# ZFR2 Zinc finger RNA-binding protein 2 in Homo sapiens

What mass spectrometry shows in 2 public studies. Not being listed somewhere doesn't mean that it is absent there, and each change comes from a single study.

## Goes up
• human ASC/TERT1 adipose-derived mesenchymal stem cells carrying an empty vector; osteogenic induction for 14 days vs growth medium (day 0), mock control cells: 6.2x (n=3)
• human ASC/TERT1 adipose-derived mesenchymal stem cells carrying a control shRNA vector; osteogenic induction for 14 days vs growth medium (day 0), control shRNA cells: 3.4x (n=3)

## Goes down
• human induced pluripotent stem cells 201B7 vs human dermal fibroblasts HDF1388 in culture; iPSC 201B7 vs parental dermal fibroblasts: quantified only in Fibroblasts (n=3)